# Glutathione S-transferase (LOC100526118), Sus scrofa

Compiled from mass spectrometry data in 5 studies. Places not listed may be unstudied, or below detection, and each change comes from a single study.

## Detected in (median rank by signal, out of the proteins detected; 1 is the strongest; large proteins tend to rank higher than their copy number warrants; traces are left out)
- granulosa cells [#1200 of 3700 (2 studies, 650 to 1800)]
- liver [#950 of 1900 (1 study)]

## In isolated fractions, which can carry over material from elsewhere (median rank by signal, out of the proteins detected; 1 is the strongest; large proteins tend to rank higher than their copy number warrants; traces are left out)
- liver, cytosol [#52 of 1300 (1 study)]
- liver, microsomes [#160 of 1800 (1 study)]
- liver, microsomes [#150 of 1600 (1 study)]